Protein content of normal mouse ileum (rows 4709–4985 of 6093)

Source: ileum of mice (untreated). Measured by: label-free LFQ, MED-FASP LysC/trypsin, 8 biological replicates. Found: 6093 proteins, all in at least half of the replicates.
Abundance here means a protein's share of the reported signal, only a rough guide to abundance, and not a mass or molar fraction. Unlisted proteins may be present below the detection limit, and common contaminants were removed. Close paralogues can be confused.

Gene name	Protein	Amount (ppm)	Found in
Mre11	Double-strand break repair protein MRE11	7.8	8/8
Ndufaf4	NADH dehydrogenase [ubiquinone] 1 alpha subcomplex assembly factor 4	7.8	8/8
Uprt	Uracil phosphoribosyltransferase homolog	7.8	8/8
Satb2	DNA-binding protein SATB2	7.8	8/8
Malsu1	Mitochondrial assembly of ribosomal large subunit protein 1	7.8	8/8
Rab43	Ras-related protein Rab-43	7.8	8/8
Mup1/Mup18/Mup6	Major urinary protein 1	7.8	8/8
Tmem176b	Transmembrane protein 176B	7.7	8/8
Hpdl	4-hydroxyphenylpyruvate dioxygenase-like protein	7.7	7/8
Ptprh	Receptor-type tyrosine-protein phosphatase H	7.7	8/8
Dolpp1	Dolichyldiphosphatase 1	7.7	8/8
Pstpip2	Proline-serine-threonine phosphatase-interacting protein 2	7.7	8/8
Pla2g12b	Group XIIB secretory phospholipase A2-like protein	7.7	8/8
Ppp2r5b	Serine/threonine-protein phosphatase 2A 56 kDa regulatory subunit beta isoform	7.7	8/8
Zpr1	Zinc finger protein ZPR1	7.7	8/8
Lztfl1	Leucine zipper transcription factor-like protein 1	7.7	8/8
Itpkc	Inositol-trisphosphate 3-kinase C	7.7	8/8
Mical2	[F-actin]-monooxygenase MICAL2	7.7	8/8
Mettl13	eEF1A lysine and N-terminal methyltransferase	7.7	8/8
Chid1	Chitinase domain-containing protein 1	7.7	8/8
Sult1c2	Sulfotransferase 1C2	7.7	8/8
Dyrk1a	Dual specificity tyrosine-phosphorylation-regulated kinase 1A	7.7	8/8
Arrdc1	Arrestin domain-containing protein 1	7.7	8/8
Taf10	Transcription initiation factor TFIID subunit 10	7.7	8/8
Cwc27	Spliceosome-associated protein CWC27 homolog	7.7	8/8
Jpt2	Jupiter microtubule associated homolog 2	7.6	8/8
Mrps12	Small ribosomal subunit protein uS12m	7.6	7/8
Prkag2	5'-AMP-activated protein kinase subunit gamma-2	7.6	8/8
Cep170b	Centrosomal protein of 170 kDa protein B	7.6	7/8
Arid1b	AT-rich interactive domain-containing protein 1B	7.6	8/8
Lig3	DNA ligase 3	7.6	8/8
Wwox	WW domain-containing oxidoreductase	7.6	8/8
Bcl2l1	Bcl-2-like protein 1	7.6	7/8
Lamtor2	Ragulator complex protein LAMTOR2	7.6	7/8
Inpp5a	Inositol polyphosphate-5-phosphatase A	7.6	8/8
Abcc1	Multidrug resistance-associated protein 1	7.6	7/8
Slc35b1	Solute carrier family 35 member B1	7.6	8/8
Hgfac	Hepatocyte growth factor activator serine protease	7.6	8/8
Arhgap30	Rho GTPase-activating protein 30	7.6	8/8
Ubl7	Ubiquitin-like protein 7	7.6	8/8
Cab39l	Calcium-binding protein 39-like	7.6	8/8
Cdk7	Cyclin-dependent kinase 7	7.5	7/8
Tp53bp1	TP53-binding protein 1	7.5	8/8
Pih1d1	PIH1 domain-containing protein 1	7.5	8/8
Pyhin1/Ifi214	Pyrin and HIN domain-containing protein 1	7.5	8/8
Ppig	Peptidyl-prolyl cis-trans isomerase G	7.5	8/8
Pi4kb	Phosphatidylinositol 4-kinase beta	7.5	8/8
Grtp1	Growth hormone-regulated TBC protein 1	7.5	8/8
Ptpra	Receptor-type tyrosine-protein phosphatase alpha	7.5	8/8
Dph1	2-(3-amino-3-carboxypropyl)histidine synthase subunit 1	7.5	8/8
Nle1	Notchless protein homolog 1	7.5	8/8
Slfn5	Schlafen family member 5	7.5	8/8
Ndc1	Nucleoporin NDC1	7.5	8/8
Parn	Poly(A)-specific ribonuclease PARN	7.5	8/8
Tmem256	Transmembrane protein 256	7.5	6/8
Tut1	Speckle targeted PIP5K1A-regulated poly(A) polymerase	7.5	8/8
Gatb	Glutamyl-tRNA(Gln) amidotransferase subunit B, mitochondrial	7.4	8/8
Mau2	MAU2 chromatid cohesion factor homolog	7.4	8/8
Mon1a	Vacuolar fusion protein MON1 homolog A	7.4	8/8
Nck2	Cytoplasmic protein NCK2	7.4	8/8
Kif1c	Kinesin-like protein KIF1C	7.4	8/8
Pck1	Phosphoenolpyruvate carboxykinase, cytosolic [GTP]	7.4	8/8
Rap1gap2	Rap1 GTPase-activating protein 2	7.4	8/8
Fosl2	Fos-related antigen 2	7.4	8/8
Mpp7	MAGUK p55 subfamily member 7	7.4	8/8
Sik3	Serine/threonine-protein kinase SIK3	7.4	5/8
Trim32	E3 ubiquitin-protein ligase TRIM32	7.4	8/8
Acox2	Peroxisomal acyl-coenzyme A oxidase 2	7.4	7/8
Arap2	Arf-GAP with Rho-GAP domain, ANK repeat and PH domain-containing protein 2	7.4	5/8
Lrch1	Leucine-rich repeat and calponin homology domain-containing protein 1	7.4	8/8
Lamtor5	Ragulator complex protein LAMTOR5	7.3	7/8
Pdcl	Phosducin-like protein	7.3	8/8
Avil	Advillin	7.3	8/8
Pdpr	Pyruvate dehydrogenase phosphatase regulatory subunit, mitochondrial	7.3	8/8
Slc35f6	Solute carrier family 35 member F6	7.3	6/8
Ttc4	Tetratricopeptide repeat protein 4	7.3	8/8
Ppil4	Peptidyl-prolyl cis-trans isomerase-like 4	7.3	8/8
Epg5	Ectopic P granules protein 5 homolog	7.3	8/8
Dctn5	Dynactin subunit 5	7.3	8/8
Sharpin	Sharpin	7.3	8/8
Ksr1	Kinase suppressor of Ras 1	7.3	8/8
Pcsk5	Proprotein convertase subtilisin/kexin type 5	7.3	8/8
Nr2f6	Nuclear receptor subfamily 2 group F member 6	7.3	8/8
Gemin4	Gem (Nuclear organelle) associated protein 4	7.3	8/8
Llgl1	Lethal(2) giant larvae protein homolog 1	7.3	8/8
Dock10	Dedicator of cytokinesis protein 10	7.3	8/8
Sap30bp	SAP30-binding protein	7.2	8/8
Oxa1l	Mitochondrial inner membrane protein OXA1L	7.2	8/8
Clk3	Dual specificity protein kinase CLK3	7.2	7/8
Mrpl30	Large ribosomal subunit protein uL30m	7.2	6/8
Rrp7a	Ribosomal RNA-processing protein 7 homolog A	7.2	8/8
Cd14	Monocyte differentiation antigen CD14	7.2	8/8
Pheta1	Sesquipedalian-1	7.2	7/8
Cd36	Platelet glycoprotein 4	7.2	8/8
Cyp4f13	Cytochrome P450 CYP4F13	7.2	8/8
Slc30a1	Proton-coupled zinc antiporter SLC30A1	7.2	8/8
Yap1	Transcriptional coactivator YAP1	7.2	8/8
Spg21	Maspardin	7.1	8/8
Rell1	RELT-like protein 1	7.1	8/8
Tbk1	Serine/threonine-protein kinase TBK1	7.1	7/8
Mrps11	Small ribosomal subunit protein uS11m	7.1	8/8
Naalad2	N-acetylated-alpha-linked acidic dipeptidase 2	7.1	8/8
Vps11	Vacuolar protein sorting-associated protein 11 homolog	7.1	8/8
Fam234b	Protein FAM234B	7.1	8/8
Golga1	Golgin subfamily A member 1	7.1	8/8
Mrpl54	Large ribosomal subunit protein mL54	7.1	7/8
Tor2a	Torsin-2A	7.1	8/8
Snx15	Sorting nexin-15	7.1	8/8
Skap2	Src kinase-associated phosphoprotein 2	7.1	8/8
Akt1s1	Proline-rich AKT1 substrate 1	7.1	8/8
Bcas3	BCAS3 microtubule associated cell migration factor	7.1	8/8
Dock9	Dedicator of cytokinesis protein 9	7.1	8/8
Arhgap4	Rho GTPase activating protein 4	7.1	8/8
Tmed1	Transmembrane emp24 domain-containing protein 1	7.1	7/8
Max	Protein max	7.1	8/8
Commd4	COMM domain-containing protein 4	7.1	8/8
Dennd6a	Protein DENND6A	7.1	8/8
Bms1	BMS1 homolog, ribosome assembly protein (Yeast)	7.1	8/8
Ctnna2	Catenin alpha-2	7.1	8/8
Poglut1	Protein O-glucosyltransferase 1	7.1	7/8
Pgm2l1	Glucose 1,6-bisphosphate synthase	7	8/8
Slc44a2	Choline transporter-like protein 2	7	8/8
Fn3krp	Ketosamine-3-kinase	7	7/8
Dtd1	D-aminoacyl-tRNA deacylase 1	7	8/8
Yipf1	Protein YIPF1	7	8/8
Ptcd2	Pentatricopeptide repeat-containing protein 2, mitochondrial	7	8/8
Cdc42ep1	Cdc42 effector protein 1	7	8/8
Tomm6	Mitochondrial import receptor subunit TOM6 homolog	7	8/8
Rbfox2/Rbfox1	RNA binding protein fox-1 homolog 2	7	8/8
Mtmr1	Phosphatidylinositol-3-phosphate phosphatase MTMR1	7	8/8
Tmem94	Transmembrane protein 94	7	8/8
Pno1	RNA-binding protein PNO1	7	8/8
Chuk	Inhibitor of nuclear factor kappa-B kinase subunit alpha	7	8/8
Rnaseh2a	Ribonuclease H2 subunit A	7	7/8
Sft2d2	Vesicle transport protein SFT2B	7	4/8
Abi3bp	ABI family member 3 binding protein	7	7/8
Qsox2	Sulfhydryl oxidase 2	7	8/8
Mrpl27	Large ribosomal subunit protein bL27m	7	8/8
Trim21	E3 ubiquitin-protein ligase TRIM21	7	8/8
Nat8f4	N-acetyltransferase 8 (GCN5-related) family member 4	7	7/8
Sema4a	Semaphorin-4A	7	8/8
Polr1b	DNA-directed RNA polymerase I subunit RPA2	7	8/8
H2aj	Histone H2A.J	6.9	7/8
Asf1a	Histone chaperone ASF1A	6.9	8/8
Rfc1	Replication factor C subunit 1	6.9	8/8
B3glct	Beta-1,3-glucosyltransferase	6.9	8/8
Pogz	Pogo transposable element with ZNF domain	6.9	8/8
Ces2g	Carboxylic ester hydrolase	6.9	8/8
Slc30a9	Proton-coupled zinc antiporter SLC30A9, mitochondrial	6.9	8/8
Rpap1	RNA polymerase II-associated protein 1	6.9	8/8
Spryd7	SPRY domain-containing protein 7	6.9	7/8
Phax	Phosphorylated adapter RNA export protein	6.9	8/8
Cdkn1b	Cyclin-dependent kinase inhibitor 1B	6.9	8/8
Uevld	Ubiquitin-conjugating enzyme E2 variant 3	6.9	8/8
Gnl2	Nucleolar GTP-binding protein 2	6.9	4/8
Igsf3	Immunoglobulin superfamily member 3	6.8	8/8
Tmppe	Transmembrane protein with metallophosphoesterase domain	6.8	8/8
Adamdec1	ADAM DEC1	6.8	8/8
Kifbp	KIF-binding protein	6.8	8/8
Eipr1	EARP and GARP complex-interacting protein 1	6.8	8/8
Mad1l1	Mitotic spindle assembly checkpoint protein MAD1	6.8	8/8
Ighv6-6	Immunoglobulin heavy variable 6-6	6.8	6/8
Lpar1	Lysophosphatidic acid receptor 1	6.8	8/8
Otud6b	Deubiquitinase OTUD6B	6.8	8/8
Kif3b	Kinesin-like protein KIF3B	6.8	8/8
Znrf2	E3 ubiquitin-protein ligase ZNRF2	6.8	8/8
Mark3	MAP/microtubule affinity-regulating kinase 3	6.8	8/8
Kit	Mast/stem cell growth factor receptor Kit	6.8	7/8
Reep3	Receptor expression-enhancing protein 3	6.8	8/8
Serpinf1	Pigment epithelium-derived factor	6.8	8/8
B3gat3	Galactosylgalactosylxylosylprotein 3-beta-glucuronosyltransferase 3	6.8	8/8
Ep400	E1A-binding protein p400	6.7	8/8
Exoc6b	Exocyst complex component 6B	6.7	8/8
Palm	Paralemmin-1	6.7	7/8
Sspn	Sarcospan	6.7	6/8
Gnai1	Guanine nucleotide-binding protein G(i) subunit alpha-1	6.7	8/8
Rap2b	Ras-related protein Rap-2b	6.7	7/8
Sntb1	Beta-1-syntrophin	6.7	8/8
Nol6	Nucleolar protein 6	6.7	8/8
Sowahc	Ankyrin repeat domain-containing protein SOWAHC	6.7	5/8
Becn1	Beclin-1	6.7	8/8
Cnot7	CCR4-NOT transcription complex subunit 7	6.7	8/8
Ggh	Gamma-glutamyl hydrolase	6.7	8/8
Bst1	ADP-ribosyl cyclase/cyclic ADP-ribose hydrolase 2	6.7	8/8
Mrpl51	Large ribosomal subunit protein mL51	6.7	8/8
Fbxo38	F-box only protein 38	6.7	8/8
Gmip	GEM-interacting protein	6.7	6/8
Prap1	Proline-rich acidic protein 1	6.7	8/8
Bst2	Bone marrow stromal antigen 2	6.7	8/8
Dnm3	Dynamin-3	6.7	6/8
Epm2aip1	EPM2A-interacting protein 1	6.7	7/8
Iscu	Iron-sulfur cluster assembly enzyme ISCU	6.6	8/8
Hddc2	5'-deoxynucleotidase HDDC2	6.6	6/8
Gata6	Transcription factor GATA-6	6.6	8/8
Fah	Fumarylacetoacetase	6.6	7/8
Kxd1	KxDL motif-containing protein 1	6.6	8/8
Tbc1d23	TBC1 domain family member 23	6.6	7/8
Lsm14b	Protein LSM14 homolog B	6.6	8/8
Agpat5	1-acyl-sn-glycerol-3-phosphate acyltransferase epsilon	6.6	8/8
Dicer1	Endoribonuclease Dicer	6.6	8/8
Bmp2k	BMP-2-inducible protein kinase	6.6	8/8
Ppp6r2	Serine/threonine-protein phosphatase 6 regulatory subunit 2	6.6	8/8
Tbc1d1	TBC1 domain family member 1	6.6	8/8
Shkbp1	SH3KBP1-binding protein 1	6.6	7/8
Mlx	Max-like protein X	6.6	8/8
Slc4a2	Anion exchange protein 2	6.6	8/8
Rrn3	RNA polymerase I-specific transcription initiation factor RRN3	6.6	8/8
Casp9	Caspase-9	6.6	8/8
Prorsd1	Prolyl-tRNA synthetase associated domain-containing protein 1	6.5	8/8
Cnot6l	CCR4-NOT transcription complex subunit 6-like	6.5	8/8
Pcolce	Procollagen C-endopeptidase enhancer 1	6.5	8/8
Terf2	Telomeric repeat-binding factor 2	6.5	8/8
Arhgap12	Rho GTPase-activating protein 12	6.5	8/8
Gpr107	Protein GPR107	6.5	8/8
Srxn1	Sulfiredoxin-1	6.5	8/8
Pir	Pirin	6.5	8/8
Cyria	CYFIP-related Rac1 interactor A	6.5	8/8
Med24	Mediator of RNA polymerase II transcription subunit 24	6.4	8/8
Nudt12	NAD-capped RNA hydrolase NUDT12	6.4	8/8
Gm45062	Predicted gene 45062	6.4	5/8
Impa2	Inositol monophosphatase 2	6.4	8/8
D17h6s53e	Uncharacterized protein C6orf47 homolog	6.4	8/8
Plekhg6	Pleckstrin homology domain-containing family G member 6	6.4	8/8
Acad12	Acyl-Coenzyme A dehydrogenase family, member 12	6.4	8/8
Trmt10c	tRNA methyltransferase 10 homolog C	6.4	8/8
Dnaaf5	Dynein axonemal assembly factor 5	6.4	8/8
Specc1l	Cytospin-A	6.4	8/8
Utp14a	U3 small nucleolar RNA-associated protein 14 homolog A	6.4	8/8
Ghdc	GH3 domain-containing protein	6.4	8/8
Pusl1	tRNA pseudouridine synthase-like 1	6.4	8/8
Fam91a1	Protein FAM91A1	6.4	8/8
Msr1	Macrophage scavenger receptor types I and II	6.4	8/8
Nol4l	Nucleolar protein 4-like	6.4	8/8
Sft2d3	Vesicle transport protein SFT2C	6.4	8/8
Ubr3	E3 ubiquitin-protein ligase UBR3	6.4	8/8
P18528	Ig heavy chain V region 6.96	6.4	8/8
S100a1	Protein S100-A1	6.4	8/8
Magi1	Membrane-associated guanylate kinase, WW and PDZ domain-containing protein 1	6.4	8/8
Reep4	Receptor expression-enhancing protein 4	6.4	8/8
Lrrc8c	Volume-regulated anion channel subunit LRRC8C	6.4	8/8
Dtd2	D-aminoacyl-tRNA deacylase 2	6.4	8/8
Rftn1	Raftlin	6.4	8/8
Nifk	MKI67 FHA domain-interacting nucleolar phosphoprotein	6.3	7/8
Cend1	Cell cycle exit and neuronal differentiation protein 1	6.3	6/8
Rc3h1	Roquin-1	6.3	8/8
Zdhhc5	Palmitoyltransferase ZDHHC5	6.3	8/8
Pet100	Protein PET100 homolog, mitochondrial	6.3	5/8
Cd180	CD180 antigen	6.3	8/8
Rnf170	E3 ubiquitin-protein ligase RNF170	6.3	7/8
Itsn2	Intersectin-2	6.3	7/8
Madd	MAP kinase-activating death domain protein	6.3	4/8
Jak2	Tyrosine-protein kinase JAK2	6.3	7/8
Syn1	Synapsin-1	6.3	8/8
Ubp1	Upstream-binding protein 1	6.3	8/8
Mtres1	Mitochondrial transcription rescue factor 1	6.3	8/8
Rnf14	E3 ubiquitin-protein ligase RNF14	6.3	8/8
Urb1	Nucleolar pre-ribosomal-associated protein 1	6.3	8/8
Tvp23b	Golgi apparatus membrane protein TVP23 homolog B	6.3	8/8
Nhlrc3	NHL repeat-containing protein 3	6.3	8/8
Ighg3	Ig gamma-3 chain C region	6.3	8/8
Chil3	Chitinase-like protein 3	6.3	8/8
B3gnt7	UDP-GlcNAc:betaGal beta-1,3-N-acetylglucosaminyltransferase 7	6.3	8/8
Alkbh5	RNA demethylase ALKBH5	6.3	8/8
Nudt8	Mitochondrial coenzyme A diphosphatase NUDT8	6.2	8/8
Fcgr2	Low affinity immunoglobulin gamma Fc region receptor II	6.2	8/8
Mapkapk3	MAP kinase-activated protein kinase 3	6.2	7/8
Thbs1	Thrombospondin-1	6.2	8/8
Ugt1a6	UDP-glucuronosyltransferase 1A6	6.2	8/8
Hint3	Adenosine 5'-monophosphoramidase HINT3	6.2	8/8
Nup35	Nucleoporin NUP35	6.2	7/8
Pomgnt2	Protein O-linked-mannose beta-1,4-N-acetylglucosaminyltransferase 2	6.2	8/8
Trim26	Tripartite motif-containing protein 26	6.2	8/8
Lrrc8a	Volume-regulated anion channel subunit LRRC8A	6.2	8/8
Cmtm7	CKLF-like MARVEL transmembrane domain-containing protein 7	6.2	4/8
Hps6	BLOC-2 complex member HPS6	6.2	7/8
Stk38l	Serine/threonine-protein kinase 38-like	6.2	8/8
P4ha1	Prolyl 4-hydroxylase subunit alpha-1	6.2	7/8